prd-4 (Serine/threonine-protein kinase chk2), Neurospora crassa [Q7SEK0]

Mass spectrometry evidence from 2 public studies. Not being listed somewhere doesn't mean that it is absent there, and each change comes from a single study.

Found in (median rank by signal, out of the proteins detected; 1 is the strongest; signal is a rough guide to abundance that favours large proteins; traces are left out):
- conidia; rank 1300 of 3600 (1 study)
- mycelium; rank 1500 of 3600 (1 study)
- cultured cells; rank 1700 of 3600 (1 study)